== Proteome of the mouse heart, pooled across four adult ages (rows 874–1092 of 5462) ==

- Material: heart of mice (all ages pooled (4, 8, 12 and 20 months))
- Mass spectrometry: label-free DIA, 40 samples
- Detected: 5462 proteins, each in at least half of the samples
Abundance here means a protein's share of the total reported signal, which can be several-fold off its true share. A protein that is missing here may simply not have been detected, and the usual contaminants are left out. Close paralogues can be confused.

T-complex protein 1 subunit beta (Cct2): 71 ppm; Monocarboxylate transporter 1 (Slc16a1): 71 ppm; Synapsin-1 (Syn1): 71 ppm; Pyruvate carboxylase, mitochondrial (Pc): 71 ppm; Cysteine-rich protein 1 (Crip1): 71 ppm; Spliceosome RNA helicase Ddx39b (Ddx39b): 71 ppm; Purkinje cell protein 4-like protein 1 (Pcp4l1): 71 ppm; Adrenodoxin, mitochondrial (Fdx1): 70 ppm; Prolyl endopeptidase (Prep): 70 ppm; NSFL1 cofactor p47 (Nsfl1c): 70 ppm; cAMP-dependent protein kinase type II-alpha regulatory subunit (Prkar2a): 70 ppm; Outer mitochondrial transmembrane helix translocase (Atad1): 70 ppm; Large ribosomal subunit protein uL4 (Rpl4): 70 ppm; Ceruloplasmin (Cp): 70 ppm; LIM and calponin homology domains-containing protein 1 (Limch1): 70 ppm; Delta-sarcoglycan (Sgcd): 70 ppm; Cytoplasmic dynein 1 intermediate chain 2 (Dync1i2): 69 ppm; Large ribosomal subunit protein eL31 (Rpl31): 69 ppm; PGC-1 and ERR-induced regulator in muscle protein 1 (Perm1): 69 ppm; Cytoplasmic dynein 1 heavy chain 1 (Dync1h1): 69 ppm; Desmoglein-2 (Dsg2): 69 ppm; Small ribosomal subunit protein eS8 (Rps8): 69 ppm; Xaa-Arg dipeptidase (Pm20d2): 69 ppm; Mitochondrial amidoxime reducing component 2 (Mtarc2): 69 ppm; Thioredoxin domain-containing protein 17 (Txndc17): 68 ppm; Alanine aminotransferase 1 (Gpt): 68 ppm.
LIM and senescent cell antigen-like-containing domain protein 1 (Lims1): 68 ppm; Popeye domain-containing protein 2 (Popdc2): 68 ppm; Acid ceramidase (Asah1): 68 ppm; Low molecular weight phosphotyrosine protein phosphatase (Acp1): 68 ppm; Synaptic vesicle membrane protein VAT-1 homolog (Vat1): 68 ppm; SERPINE1 mRNA-binding protein 1 (Serbp1): 68 ppm; Cytosolic acyl coenzyme A thioester hydrolase (Acot7): 67 ppm; Tripeptidyl-peptidase 1 (Tpp1): 67 ppm; Serine/arginine-rich splicing factor 3 (Srsf3): 67 ppm; Large ribosomal subunit protein uL2 (Rpl8): 67 ppm; Microfibrillar-associated protein 5 (Mfap5): 67 ppm; E3 ubiquitin-protein ligase HUWE1 (Huwe1): 67 ppm; Abscission/NoCut checkpoint regulator (Zfyve19): 67 ppm; Large ribosomal subunit protein eL32 (Rpl32): 67 ppm; Tropomyosin alpha-4 chain (Tpm4): 67 ppm; Poly(rC)-binding protein 2 (Pcbp2): 67 ppm; Carboxypeptidase N subunit 2 (Cpn2): 67 ppm; Stomatin (Stom): 67 ppm; Myotubularin (Mtm1): 67 ppm; Chloride intracellular channel protein 4 (Clic4): 67 ppm; Frataxin, mitochondrial (Fxn): 66 ppm; Annexin A3 (Anxa3): 66 ppm; Transport and Golgi organization 2 homolog (Tango2): 66 ppm; Vesicle-associated membrane protein 2 (Vamp2): 65 ppm; Glycogen [starch] synthase, muscle (Gys1): 65 ppm; DnaJ homolog subfamily C member 11 (Dnajc11): 65 ppm.
Large ribosomal subunit protein uL22 (Rpl17): 65 ppm; Platelet-activating factor acetylhydrolase IB subunit alpha2 (Pafah1b2): 65 ppm; ABC-type oligopeptide transporter ABCB9 (Abcb9): 65 ppm; Mitofusin-1 (Mfn1): 65 ppm; Puromycin-sensitive aminopeptidase (Npepps): 65 ppm; Chloride intracellular channel protein 5 (Clic5): 65 ppm; L-2-hydroxyglutarate dehydrogenase, mitochondrial (L2hgdh): 65 ppm; Protein phosphatase 1 regulatory subunit 3A (Ppp1r3a): 65 ppm; Serine/arginine-rich splicing factor 1 (Srsf1): 64 ppm; Large ribosomal subunit protein eL15 (Rpl15): 64 ppm; Dynein light chain roadblock-type 1 (Dynlrb1): 64 ppm; NADH-ubiquinone oxidoreductase chain 2 (mt-Nd2): 64 ppm; Filamin-binding LIM protein 1 (Fblim1): 64 ppm; Sulfide:quinone oxidoreductase, mitochondrial (Sqor): 64 ppm; Ras-related protein Rab-14 (Rab14): 64 ppm; Tensin-1 (Tns1): 64 ppm; Small ribosomal subunit protein eS17 (Rps17): 64 ppm; Alpha-1-antitrypsin 1-5 (Serpina1e): 63 ppm; Actin-related protein 2/3 complex subunit 2 (Arpc2): 63 ppm; PDZ and LIM domain protein 1 (Pdlim1): 63 ppm; Lamin-B1 (Lmnb1): 63 ppm; Ubiquinol-cytochrome c reductase complex assembly factor 2 (Uqcc2): 63 ppm; Mitochondrial antiviral-signaling protein (Mavs): 62 ppm; 5-oxoprolinase (Oplah): 62 ppm; Actin-related protein 2/3 complex subunit 5-like protein (Arpc5l): 62 ppm; Nexilin (Nexn): 62 ppm.
Large ribosomal subunit protein eL33 (Rpl35a): 62 ppm; Alpha-centractin (Actr1a): 62 ppm; Small ribosomal subunit protein uS11 (Rps14): 62 ppm; Eukaryotic initiation factor 4A-II (Eif4a2): 62 ppm; Elongation factor Ts, mitochondrial (Tsfm): 62 ppm; Microtubule-associated protein tau (Mapt): 62 ppm; Complement component C8 beta chain (C8b): 62 ppm; Cytochrome c oxidase assembly factor 3 homolog, mitochondrial (Coa3): 62 ppm; Protein S100-A11 (S100a11): 62 ppm; Proliferation-associated protein 2G4 (Pa2g4): 62 ppm; Small ribosomal subunit protein eS27 (Rps27): 62 ppm; Septin-11 (Septin11): 61 ppm; S-phase kinase-associated protein 1 (Skp1): 61 ppm; Small ribosomal subunit protein uS5 (Rps2): 61 ppm; Adenine phosphoribosyltransferase (Aprt): 61 ppm; BolA-like protein 3 (Bola3): 61 ppm; ADP-ribosylation factor-like protein 8B (Arl8b): 61 ppm; Ubiquitin-conjugating enzyme E2 K (Ube2k): 61 ppm; Mitochondrial import receptor subunit TOM5 homolog (Tomm5): 61 ppm; T-complex protein 1 subunit delta (Cct4): 61 ppm; Mitochondrial-processing peptidase subunit beta (Pmpcb): 60 ppm; Scaffold attachment factor B1 (Safb): 60 ppm; Mitochondrial coenzyme A diphosphatase NUDT8 (Nudt8): 60 ppm; Catenin beta-1 (Ctnnb1): 60 ppm; Calcium/calmodulin-dependent protein kinase type II subunit delta (Camk2d): 60 ppm; AHNAK nucleoprotein 2 (Ahnak2): 60 ppm.
Lysophosphatidic acid phosphatase type 6 (Acp6): 60 ppm; Clustered mitochondria protein homolog (Cluh): 59 ppm; Heterogeneous nuclear ribonucleoprotein M (Hnrnpm): 59 ppm; Leucyl-cystinyl aminopeptidase (Lnpep): 59 ppm; Enoyl-CoA hydratase domain-containing protein 2, mitochondrial (Echdc2): 59 ppm; Major vault protein (Mvp): 59 ppm; Palmdelphin (Palmd): 59 ppm; Clusterin (Clu): 59 ppm; 26S proteasome regulatory subunit 4 (Psmc1): 59 ppm; 3-oxoacyl-[acyl-carrier-protein] synthase, mitochondrial (Oxsm): 59 ppm; Platelet-activating factor acetylhydrolase IB subunit beta (Pafah1b1): 59 ppm; Synaptopodin 2-like protein (Synpo2l): 59 ppm; Serine hydroxymethyltransferase, mitochondrial (Shmt2): 59 ppm; Lysosome-associated membrane glycoprotein 1 (Lamp1): 58 ppm; Toll-interacting protein (Tollip): 58 ppm; Protein phosphatase 1 regulatory subunit 12B (Ppp1r12b): 58 ppm; Small ribosomal subunit protein uS9 (Rps16): 58 ppm; Annexin A1 (Anxa1): 58 ppm; Filamin-A (Flna): 58 ppm; Ras-related protein Rab-5B (Rab5b): 58 ppm; UV excision repair protein RAD23 homolog B (Rad23b): 58 ppm; Aldehyde dehydrogenase 1A1 (Aldh1a1): 58 ppm; Eukaryotic translation initiation factor 2 subunit 3, X-linked (Eif2s3x): 58 ppm; Growth hormone-inducible transmembrane protein (Ghitm): 58 ppm; Alcohol dehydrogenase 1 (Adh1): 58 ppm; ATP synthase mitochondrial F1 complex assembly factor 1 (Atpaf1): 58 ppm.
Talin-2 (Tln2): 58 ppm; Neurochondrin (Ncdn): 58 ppm; Proteasome subunit beta type-4 (Psmb4): 58 ppm; ATPase family AAA domain-containing protein 3A (Atad3a): 58 ppm; Voltage-dependent calcium channel subunit alpha-2/delta-1 (Cacna2d1): 58 ppm; Nucleolar protein 3 (Nol3): 58 ppm; ADP/ATP translocase 4 (Slc25a31): 58 ppm; Proteasome subunit beta type-5 (Psmb5): 57 ppm; Alpha-aminoadipic semialdehyde dehydrogenase (Aldh7a1): 57 ppm; Mitochondrial import inner membrane translocase subunit Tim21 (Timm21): 57 ppm; Heterogeneous nuclear ribonucleoprotein H (Hnrnph1): 57 ppm; Beta-taxilin (Txlnb): 57 ppm; Immunoglobulin kappa variable 1-117 (Igkv1-117): 57 ppm; Sorbitol dehydrogenase (Sord): 57 ppm; Large ribosomal subunit protein uL14 (Rpl23): 57 ppm; Elongin-C (Eloc): 57 ppm; Large ribosomal subunit protein uL24 (Rpl26): 57 ppm; Ankyrin-1 (Ank1): 57 ppm; Apolipoprotein A-IV (Apoa4): 57 ppm; Kynurenine--oxoglutarate transaminase 1 (Kyat1): 57 ppm; AP-2 complex subunit beta (Ap2b1): 57 ppm; Oxygen-dependent coproporphyrinogen-III oxidase, mitochondrial (Cpox): 56 ppm; Eukaryotic translation initiation factor 4H (Eif4h): 56 ppm; Fermitin family homolog 2 (Fermt2): 56 ppm; Transketolase (Tkt): 56 ppm; 26S proteasome non-ATPase regulatory subunit 3 (Psmd3): 56 ppm.
Translational activator of cytochrome c oxidase 1 (Taco1): 56 ppm; Tripartite motif-containing protein 54 (Trim54): 56 ppm; ATP-dependent (S)-NAD(P)H-hydrate dehydratase (Naxd): 56 ppm; Proteasome subunit beta type-3 (Psmb3): 56 ppm; Vacuolar protein sorting-associated protein 29 (Vps29): 56 ppm; Glutaredoxin-1 (Glrx): 56 ppm; CCHC-type zinc finger nucleic acid binding protein (Cnbp): 56 ppm; Cytosolic non-specific dipeptidase (Cndp2): 55 ppm; Ras-related protein Rab-35 (Rab35): 55 ppm; Ubiquitin-fold modifier 1 (Ufm1): 55 ppm; Nucleophosmin (Npm1): 55 ppm; Peroxisomal membrane protein 4 (Pxmp4): 55 ppm; Mitochondrial-processing peptidase subunit alpha (Pmpca): 55 ppm; Small nuclear ribonucleoprotein-associated protein B (Snrpb/Snrpn): 55 ppm; Pyruvate dehydrogenase phosphatase regulatory subunit, mitochondrial (Pdpr): 55 ppm; Leukotriene A-4 hydrolase (Lta4h): 55 ppm; Polyadenylate-binding protein (Pabpc4): 55 ppm; Transcriptional activator protein Pur-alpha (Pura): 54 ppm; Mitogen-activated protein kinase 1 (Mapk1): 54 ppm; Histone H2AX (H2ax): 54 ppm; Proteasome subunit beta type-2 (Psmb2): 54 ppm; Programmed cell death protein 5 (Pdcd5): 54 ppm; Eukaryotic translation initiation factor 4E (Eif4e): 54 ppm; Septin-7 (Septin7): 54 ppm; Importin-5 (Ipo5): 54 ppm; ATP-dependent Clp protease proteolytic subunit, mitochondrial (Clpp): 53 ppm.
Iron-sulfur cluster assembly enzyme ISCU (Iscu): 53 ppm; NADH dehydrogenase [ubiquinone] 1 alpha subcomplex assembly factor 2 (Ndufaf2): 53 ppm; RNA-binding protein FUS (Fus): 53 ppm; AP-2 complex subunit mu (Ap2m1): 53 ppm; Glypican-1 (Gpc1): 53 ppm; Corrinoid adenosyltransferase MMAB (Mmab): 53 ppm; Pre-mRNA-processing factor 19 (Prpf19): 53 ppm; Cytoplasmic aconitate hydratase (Aco1): 53 ppm; Proteasome subunit alpha type-2 (Psma2): 53 ppm; Alpha-endosulfine (Ensa): 52 ppm; Importin subunit alpha-3 (Kpna4): 52 ppm; Large ribosomal subunit protein eL29 (Rpl29): 52 ppm; Scaffold protein ILK (Ilk): 52 ppm; T-complex protein 1 subunit epsilon (Cct5): 52 ppm; Collagen alpha-6(VI) chain (Col6a6): 52 ppm; Fibroblast growth factor 1 (Fgf1): 52 ppm; ER membrane protein complex subunit 1 (Emc1): 52 ppm; Peroxisomal coenzyme A diphosphatase NUDT7 (Nudt7): 52 ppm; Ubiquitin carboxyl-terminal hydrolase isozyme L1 (Uchl1): 52 ppm; Glycerol kinase (Gk): 52 ppm; Heterogeneous nuclear ribonucleoprotein F (Hnrnpf): 52 ppm; Immunoglobulin heavy variable 1-81 (Ighv1-81): 52 ppm; Acidic leucine-rich nuclear phosphoprotein 32 family member B (Anp32b): 52 ppm; Gamma-enolase (Eno2): 52 ppm; Unconventional prefoldin RPB5 interactor (Uri1): 52 ppm; Deaminated glutathione amidase (Nit1): 51 ppm.
Gelsolin (Gsn): 51 ppm; Peptide deformylase, mitochondrial (Pdf): 51 ppm; Large ribosomal subunit protein mL40 (Mrpl40): 51 ppm; Synaptopodin (Synpo): 51 ppm; Trans-1,2-dihydrobenzene-1,2-diol dehydrogenase (Dhdh): 51 ppm; NK13 (Serpinb6b): 51 ppm; Muscular LMNA-interacting protein (Mlip): 51 ppm; ATPase GET3 (Get3): 51 ppm; Acylglycerol kinase, mitochondrial (Agk): 51 ppm; 14-3-3 protein theta (Ywhaq): 51 ppm; Regulator of G-protein signaling 5 (Rgs5): 51 ppm.